SAOUHSC_01051 – DUF4064 domain-containing protein, Staphylococcus aureus

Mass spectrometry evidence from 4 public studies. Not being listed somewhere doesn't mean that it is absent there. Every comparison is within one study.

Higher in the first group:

• A549 cell infection environment vs TSB medium [ciprofloxacin-resistant Staphylococcus aureus (strain NCTC 8325 background)]: 2× (n=3)
• A549 cell infection environment vs TSB medium [ciprofloxacin-sensitive Staphylococcus aureus (strain NCTC 8325 background)]: 2.3× (n=3)
• 3.13 µM I16 vs DMSO, exponential phase [Staphylococcus aureus NCTC 8325 cultures in exponential growth phase]: 1.8× (n=3)
• TiO2 nanotube surface vs plain 3D-printed titanium surface [Staphylococcus aureus NCTC 8325 bacteria adhered to 3D-printed Ti-6Al-4V ELI surfaces for 8 h]: 1.9× (n=3)

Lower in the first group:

• monensin-resistant mutant 1 vs susceptible parent strain [Staphylococcus aureus USA300 JE2 strains grown in Mueller-Hinton broth]: 1.9× (n=2)
• monensin-resistant mutant 2 vs susceptible parent strain [Staphylococcus aureus USA300 JE2 strains grown in Mueller-Hinton broth]: 2.1× (n=2)
• monensin-resistant mutant 3 vs susceptible parent strain [Staphylococcus aureus USA300 JE2 strains grown in Mueller-Hinton broth]: 2.2× (n=2)
• monensin-resistant mutant 4 vs susceptible parent strain [Staphylococcus aureus USA300 JE2 strains grown in Mueller-Hinton broth]: 2× (n=2)